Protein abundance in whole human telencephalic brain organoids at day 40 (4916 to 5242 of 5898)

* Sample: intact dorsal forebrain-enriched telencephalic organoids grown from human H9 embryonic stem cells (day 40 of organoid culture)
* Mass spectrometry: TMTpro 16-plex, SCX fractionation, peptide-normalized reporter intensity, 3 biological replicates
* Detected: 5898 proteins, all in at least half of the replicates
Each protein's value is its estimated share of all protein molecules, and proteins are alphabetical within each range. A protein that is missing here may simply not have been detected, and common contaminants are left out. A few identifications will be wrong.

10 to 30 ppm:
Gene name,Protein
AATF,Protein AATF
ABCB10,"ATP-binding cassette sub-family B member 10, mitochondrial"
ABCB6,ATP-binding cassette sub-family B member 6
ABCD4,Lysosomal cobalamin transporter ABCD4
ACAP2,"Arf-GAP with coiled-coil, ANK repeat and PH domain-containing protein 2"
ACOX3,Peroxisomal acyl-coenzyme A oxidase 3
ACSS1,"Acetyl-coenzyme A synthetase 2-like, mitochondrial"
ADAM17,Disintegrin and metalloproteinase domain-containing protein 17
ADRA2A,Alpha-2A adrenergic receptor
AFF4,AF4/FMR2 family member 4
AGO3,Protein argonaute-3
ALAD,Delta-aminolevulinic acid dehydratase
ALG11,"GDP-Man:Man(3)GlcNAc(2)-PP-Dol alpha-1,2-mannosyltransferase"
ALG6,"Dolichyl pyrophosphate Man9GlcNAc2 alpha-1,3-glucosyltransferase"
AP4M1,AP-4 complex subunit mu-1
APC,Adenomatous polyposis coli protein
ARAF,Serine/threonine-protein kinase A-Raf
ARHGAP12,Rho GTPase-activating protein 12
ARHGAP23,Rho GTPase-activating protein 23
ARHGEF18,Rho guanine nucleotide exchange factor 18
ARID4A,AT-rich interactive domain-containing protein 4A
ARMC8,Armadillo repeat-containing protein 8
ARSK,Arylsulfatase K
ASCC2,Activating signal cointegrator 1 complex subunit 2
ASTN1,Astrotactin-1
ATG9A,Autophagy-related protein 9A
ATP11C,Phospholipid-transporting ATPase IG
AUTS2,Autism susceptibility gene 2 protein
B4GALT3,"Beta-1,4-galactosyltransferase 3"
BACH1,Transcription regulator protein BACH1
BBS1,BBSome complex member BBS1
BBS2,BBSome complex member BBS2
BBS7,BBSome complex member BBS7
BEND5,BEN domain-containing protein 5
BGN,Biglycan
BICD1,Protein bicaudal D homolog 1
BMI1,Polycomb complex protein BMI-1
BRAT1,Integrator complex assembly factor BRAT1
BRPF1,Peregrin
CACHD1,VWFA and cache domain-containing protein 1
CACNB1,Voltage-dependent L-type calcium channel subunit beta-1
CAPN7,Calpain-7
CBARP,Voltage-dependent calcium channel beta subunit-associated regulatory protein
CCNL2,Cyclin-L2
CDH4,Cadherin-4
CELSR2,Cadherin EGF LAG seven-pass G-type receptor 2
CENPC,Centromere protein C
CERS4,Ceramide synthase 4
CHGB,Secretogranin-1
CHML,Rab proteins geranylgeranyltransferase component A 2
CHPF2,Chondroitin sulfate glucuronyltransferase
CHST14,Carbohydrate sulfotransferase 14
CIT,Citron Rho-interacting kinase
CKAP2,Cytoskeleton-associated protein 2
CLK1,Dual specificity protein kinase CLK1
COG3,Conserved oligomeric Golgi complex subunit 3
COG8,Conserved oligomeric Golgi complex subunit 8
COL1A2,Collagen alpha-2(I) chain
CPNE4,Copine-4
CPXM1,Probable carboxypeptidase X1
CRISPLD1,Cysteine-rich secretory protein LCCL domain-containing 1
CSDC2,Cold shock domain-containing protein C2
CYP20A1,Cytochrome P450 20A1
CYP2U1,Cytochrome P450 2U1
DAB2IP,Disabled homolog 2-interacting protein
DCT,L-dopachrome tautomerase
DDX41,Probable ATP-dependent RNA helicase DDX41
DDX52,Probable ATP-dependent RNA helicase DDX52
DECR2,"Peroxisomal 2,4-dienoyl-CoA reductase [(3E)-enoyl-CoA-producing]"
DENND1A,DENN domain-containing protein 1A
DGKE,Diacylglycerol kinase epsilon
DGKZ,Diacylglycerol kinase zeta
DHX35,Probable ATP-dependent RNA helicase DHX35
DLGAP5,Disks large-associated protein 5
DNAJA3,"DnaJ homolog subfamily A member 3, mitochondrial"
DNAJB4,DnaJ homolog subfamily B member 4
DNER,Delta and Notch-like epidermal growth factor-related receptor
DOC2A,Double C2-like domain-containing protein alpha
DOCK11,Dedicator of cytokinesis protein 11
DSC2,Desmocollin-2
ECD,Protein ecdysoneless homolog
ECPAS,Proteasome adapter and scaffold protein ECM29
EDEM3,ER degradation-enhancing alpha-mannosidase-like protein 3
EEPD1,Endonuclease/exonuclease/phosphatase family domain-containing protein 1
ELMO1,Engulfment and cell motility protein 1
EMILIN1,EMILIN-1
EPHA3,Ephrin type-A receptor 3
EPS8,Epidermal growth factor receptor kinase substrate 8
ERCC3,General transcription and DNA repair factor IIH helicase/translocase subunit XPB
EXOSC8,Exosome complex component RRP43
EXT2,Exostosin-2
EZH2,Histone-lysine N-methyltransferase EZH2
FAM114A1,Protein NOXP20
FAM117B,Protein FAM117B
FAM120C,Constitutive coactivator of PPAR-gamma-like protein 2
FASTKD5,"FAST kinase domain-containing protein 5, mitochondrial"
FAT4,Protocadherin Fat 4
FBXO30,F-box only protein 30
FCHSD2,F-BAR and double SH3 domains protein 2
FGD1,"FYVE, RhoGEF and PH domain-containing protein 1"
FHOD3,FH1/FH2 domain-containing protein 3
FJX1,Four-jointed box protein 1
FOCAD,Focadhesin
FOXO3,Forkhead box protein O3
GALC,Galactocerebrosidase
GBA2,Non-lysosomal glucosylceramidase
GDA,Guanine deaminase
GGCX,Vitamin K-dependent gamma-carboxylase
GLE1,mRNA export factor GLE1
GLI3,Transcriptional activator GLI3
GPR89A,Golgi pH regulator A
GRIA2,Glutamate receptor 2
GRM3,Metabotropic glutamate receptor 3
GRN,Progranulin
GTF2H1,General transcription factor IIH subunit 1
GTF2H2,General transcription factor IIH subunit 2
GTPBP6,Putative GTP-binding protein 6
HAUS4,HAUS augmin-like complex subunit 4
HEATR5B,HEAT repeat-containing protein 5B
HECW1,E3 ubiquitin-protein ligase HECW1
HECW2,E3 ubiquitin-protein ligase HECW2
HPS4,BLOC-3 complex member HPS4
HS3ST3A1,Heparan sulfate glucosamine 3-O-sulfotransferase 3A1
HSF1,Heat shock factor protein 1
HTR2C,5-hydroxytryptamine receptor 2C
HUS1,Checkpoint protein HUS1
IGF1R,Insulin-like growth factor 1 receptor
ING1,Inhibitor of growth protein 1
INTS11,Integrator complex subunit 11
INTS6,Integrator complex subunit 6
ITCH,E3 ubiquitin-protein ligase Itchy homolog
ITM2C,Integral membrane protein 2C
JAKMIP2,Janus kinase and microtubule-interacting protein 2
JMY,Junction-mediating and -regulatory protein
KAT5,Histone acetyltransferase KAT5
KBTBD4,Kelch repeat and BTB domain-containing protein 4
KBTBD6,Kelch repeat and BTB domain-containing protein 6
KCNAB2,Voltage-gated potassium channel subunit beta-2
KIF22,Kinesin-like protein KIF22
KSR1,Kinase suppressor of Ras 1
L3MBTL3,Lethal(3)malignant brain tumor-like protein 3
LAMB1,Laminin subunit beta-1
LARP4,La-related protein 4
LIMD1,LIM domain-containing protein 1
LMTK3,Serine/threonine-protein kinase LMTK3
LRCH1,Leucine-rich repeat and calponin homology domain-containing protein 1
LRP8,Low-density lipoprotein receptor-related protein 8
LRRC75A,Leucine-rich repeat-containing protein 75A
LRRFIP2,Leucine-rich repeat flightless-interacting protein 2
LYN,Tyrosine-protein kinase Lyn
LZTS1,Leucine zipper putative tumor suppressor 1
MACO1,Macoilin
MAEA,E3 ubiquitin-protein transferase MAEA
MAGI2,"Membrane-associated guanylate kinase, WW and PDZ domain-containing protein 2"
MBIP,MAP3K12-binding inhibitory protein 1
MCEE,"Methylmalonyl-CoA epimerase, mitochondrial"
MCOLN1,Mucolipin-1
MED12,Mediator of RNA polymerase II transcription subunit 12
METTL2B,tRNA N(3)-cytidine methyltransferase METTL2B
MGME1,Mitochondrial genome maintenance exonuclease 1
MLLT3,Protein AF-9
MMAA,"Methylmalonic aciduria type A protein, mitochondrial"
MMP14,Matrix metalloproteinase-14
MPG,DNA-3-methyladenine glycosylase
MSL1,Male-specific lethal 1 homolog
MTARC1,Mitochondrial amidoxime-reducing component 1
MTF2,Metal-response element-binding transcription factor 2
MTM1,Myotubularin
MTRF1L,"Peptide chain release factor 1-like, mitochondrial"
MVP,Major vault protein
MYD88,Myeloid differentiation primary response protein MyD88
MYL1,"Myosin light chain 1/3, skeletal muscle isoform"
MYT1,Myelin transcription factor 1
N4BP1,NEDD4-binding protein 1
NAT10,RNA cytidine acetyltransferase
NDUFAF7,"Protein arginine methyltransferase NDUFAF7, mitochondrial"
NFIC,Nuclear factor 1 C-type
NFKB1,Nuclear factor NF-kappa-B p105 subunit
NFKB2,Nuclear factor NF-kappa-B p100 subunit
NFRKB,Nuclear factor related to kappa-B-binding protein
NIPSNAP3B,Protein NipSnap homolog 3B
NOB1,RNA-binding protein NOB1
NOL10,Nucleolar protein 10
NOS1AP,Carboxyl-terminal PDZ ligand of neuronal nitric oxide synthase protein
NOTCH3,Neurogenic locus notch homolog protein 3
NR2F1,COUP transcription factor 1
NR4A3,Nuclear receptor subfamily 4 group A member 3
NRP2,Neuropilin-2
NRXN1,Neurexin-1
NSD3,Histone-lysine N-methyltransferase NSD3
NVL,Nuclear valosin-containing protein-like
ORC3,Origin recognition complex subunit 3
OSBPL6,Oxysterol-binding protein-related protein 6
OXR1,Oxidation resistance protein 1
PACSIN1,Protein kinase C and casein kinase substrate in neurons protein 1
PASK,PAS domain-containing serine/threonine-protein kinase
PCDHB2,Protocadherin beta-2
PCMTD2,Protein-L-isoaspartate O-methyltransferase domain-containing protein 2
PDE4DIP,Myomegalin
PGK2,Phosphoglycerate kinase 2
PHF8,Histone lysine demethylase PHF8
PHKA2,"Phosphorylase b kinase regulatory subunit alpha, liver isoform"
PHLDB1,Pleckstrin homology-like domain family B member 1
PHYKPL,5-phosphohydroxy-L-lysine phospho-lyase
PIGN,GPI ethanolamine phosphate transferase 1
PIK3C2A,Phosphatidylinositol 4-phosphate 3-kinase C2 domain-containing subunit alpha
PIK3CA,"Phosphatidylinositol 4,5-bisphosphate 3-kinase catalytic subunit alpha isoform"
PIKFYVE,1-phosphatidylinositol 3-phosphate 5-kinase
PLXNA3,Plexin-A3
PMS2,Mismatch repair endonuclease PMS2
PNPLA6,Patatin-like phospholipase domain-containing protein 6
POGLUT3,Protein O-glucosyltransferase 3
POLG2,DNA polymerase subunit gamma-2
POLR2M,DNA-directed RNA polymerase II subunit GRINL1A
PPFIBP1,Liprin-beta-1
PRKAB1,5'-AMP-activated protein kinase subunit beta-1
PRSS12,Neurotrypsin
PTBP3,Polypyrimidine tract-binding protein 3
PTPN5,Tyrosine-protein phosphatase non-receptor type 5
PXYLP1,2-phosphoxylose phosphatase 1
QRSL1,"Glutamyl-tRNA(Gln) amidotransferase subunit A, mitochondrial"
R3HDM2,R3H domain-containing protein 2
RAB22A,Ras-related protein Rab-22A
RAI1,Retinoic acid-induced protein 1
RALGAPA2,Ral GTPase-activating protein subunit alpha-2
RAP1GAP,Rap1 GTPase-activating protein 1
RAPGEF2,Rap guanine nucleotide exchange factor 2
RASA2,Ras GTPase-activating protein 2
RASA3,Ras GTPase-activating protein 3
RB1CC1,RB1-inducible coiled-coil protein 1
RBBP6,E3 ubiquitin-protein ligase RBBP6
REEP2,Receptor expression-enhancing protein 2
RELCH,RAB11-binding protein RELCH
RFX1,MHC class II regulatory factor RFX1
RFX4,Transcription factor RFX4
RFX5,DNA-binding protein RFX5
RIOK3,Serine/threonine-protein kinase RIO3
RMND1,Required for meiotic nuclear division protein 1 homolog
RNF123,E3 ubiquitin-protein ligase RNF123
RNF31,E3 ubiquitin-protein ligase RNF31
RRAGB,Ras-related GTP-binding protein B
RXRB,Retinoic acid receptor RXR-beta
SAMD4B,Protein Smaug homolog 2
SATB2,DNA-binding protein SATB2
SCFD2,Sec1 family domain-containing protein 2
SCUBE1,"Signal peptide, CUB and EGF-like domain-containing protein 1"
SEMA4B,Semaphorin-4B
SERINC5,Serine incorporator 5
SERPINB9,Serpin B9
SERPINI1,Neuroserpin
SH2D3C,SH2 domain-containing protein 3C
SHROOM2,Protein Shroom2
SLAIN1,SLAIN motif-containing protein 1
SLC17A5,Sialin
SLC23A2,Solute carrier family 23 member 2
SLC2A13,Proton myo-inositol cotransporter
SMAD5,Mothers against decapentaplegic homolog 5
SMARCD2,SWI/SNF-related matrix-associated actin-dependent regulator of chromatin subfamily D member 2
SNX7,Sorting nexin-7
SOX12,Transcription factor SOX-12
SPIN3,Spindlin-3
SPON1,Spondin-1
SRGAP1,SLIT-ROBO Rho GTPase-activating protein 1
STAT2,Signal transducer and activator of transcription 2
STK33,Serine/threonine-protein kinase 33
STON1,Stonin-1
STX1A,Syntaxin-1A
SULF2,Extracellular sulfatase Sulf-2
SULT1A1,Sulfotransferase 1A1
SVIL,Supervillin
SYBU,Syntabulin
TADA3,Transcriptional adapter 3
TAF5L,TAF5-like RNA polymerase II p300/CBP-associated factor-associated factor 65 kDa subunit 5L
TAMM41,"Phosphatidate cytidylyltransferase, mitochondrial"
TAPT1,Transmembrane anterior posterior transformation protein 1 homolog
TBC1D10A,TBC1 domain family member 10A
TBC1D23,TBC1 domain family member 23
TCP11L1,T-complex protein 11-like protein 1
TGFB2,Transforming growth factor beta-2 proprotein
THSD4,Thrombospondin type-1 domain-containing protein 4
TMEM132A,Transmembrane protein 132A
TMEM165,Putative divalent cation/proton antiporter TMEM165
TNIK,TRAF2 and NCK-interacting protein kinase
TOR2A,Torsin-2A
TRAF4,TNF receptor-associated factor 4
TRAPPC10,Trafficking protein particle complex subunit 10
TRIM21,E3 ubiquitin-protein ligase TRIM21
TRMT1,tRNA (guanine(26)-N(2))-dimethyltransferase
TRPC4AP,Short transient receptor potential channel 4-associated protein
TTC21B,Tetratricopeptide repeat protein 21B
TTC28,Tetratricopeptide repeat protein 28
TTC39C,Tetratricopeptide repeat protein 39C
TTC8,Tetratricopeptide repeat protein 8
TTC9B,Tetratricopeptide repeat protein 9B
TUBGCP4,Gamma-tubulin complex component 4
UACA,Uveal autoantigen with coiled-coil domains and ankyrin repeats
UBAP1,Ubiquitin-associated protein 1
UBE2Q1,Ubiquitin-conjugating enzyme E2 Q1
UBE3C,Ubiquitin-protein ligase E3C
UEVLD,Ubiquitin-conjugating enzyme E2 variant 3
ULK1,Serine/threonine-protein kinase ULK1
UNC13B,Protein unc-13 homolog B
URGCP,Up-regulator of cell proliferation
USP19,Ubiquitin carboxyl-terminal hydrolase 19
UTP18,U3 small nucleolar RNA-associated protein 18 homolog
UVRAG,UV radiation resistance-associated gene protein
VPS37D,Vacuolar protein sorting-associated protein 37D
WDR13,WD repeat-containing protein 13
WDR19,WD repeat-containing protein 19
WDR59,GATOR2 complex protein WDR59
WDR6,tRNA (34-2'-O)-methyltransferase regulator WDR6
WWP2,NEDD4-like E3 ubiquitin-protein ligase WWP2
XKR4,XK-related protein 4
XPR1,Solute carrier family 53 member 1
XRN1,5'-3' exoribonuclease 1
ZBTB17,Zinc finger and BTB domain-containing protein 17
ZBTB33,Transcriptional regulator Kaiso
ZDHHC17,Palmitoyltransferase ZDHHC17
ZFP37,Zinc finger protein 37 homolog
ZFYVE16,Zinc finger FYVE domain-containing protein 16
ZKSCAN1,Zinc finger protein with KRAB and SCAN domains 1
ZNF260,Zinc finger protein 260
ZNF384,Zinc finger protein 384
ZNF503,Zinc finger protein 503
ZNF608,Zinc finger protein 608
ZNF93,Zinc finger protein 93
ZSCAN26,Zinc finger and SCAN domain-containing protein 26